== EMB2765 – P-loop containing nucleoside triphosphate hydrolases superfamily protein in Arabidopsis thaliana [Q8L5Y4] ==

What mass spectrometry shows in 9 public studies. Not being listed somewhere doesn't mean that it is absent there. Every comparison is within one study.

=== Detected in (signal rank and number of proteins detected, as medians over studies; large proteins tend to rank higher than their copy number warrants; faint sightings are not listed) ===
- mature pollen [no. 1300 of 3700 (1 study)]
- seed [no. 2600 of 7800 (1 study)]
- seedling [no. 3900 of 6800 (1 study)]
- whole plant [no. 6300 of 10000 (1 study)]

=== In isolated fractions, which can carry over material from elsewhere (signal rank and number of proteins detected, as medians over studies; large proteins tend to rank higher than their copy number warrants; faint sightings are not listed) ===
- leaf nuclei, nuclear extract [no. 67 of 1600 (1 study)]
- inflorescence, nuclei-enriched extract [no. 140 of 3200 (1 study)]
- cell suspension culture, soluble fraction [no. 1200 of 6000 (1 study)]
- seed, polysomes [no. 1600 of 6400 (1 study)]

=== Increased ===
- imbibed (48 h) vs after-ripened seeds, monosomal fraction, in seeds of Arabidopsis thaliana accession Cvi-0: 1.8× (n=3)

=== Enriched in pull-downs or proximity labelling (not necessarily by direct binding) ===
- U1 snRNA pull-down vs lacZ control oligonucleotide, in formaldehyde-crosslinked seedlings of Arabidopsis thaliana, snRNA pull-downs with biotinylated antisense oligonucleotides: quantified only in U1 snRNA (n=3)